## CDKN2AIP (CDKN2A interacting protein) in Chlorocebus sabaeus [A0A0D9S2C1]

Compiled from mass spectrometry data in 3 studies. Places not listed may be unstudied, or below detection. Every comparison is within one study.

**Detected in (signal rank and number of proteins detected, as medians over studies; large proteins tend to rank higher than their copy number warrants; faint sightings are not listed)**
- Vero E6 cells (Chlorocebus sabaeus with Severe acute respiratory syndrome coronavirus 2); #3000 of 5300 (2 studies, 2400 to 3600)
- COS-7 cells; #4000 of 7900 (1 study)
- Vero E6 cells; #3900 of 6100 (1 study)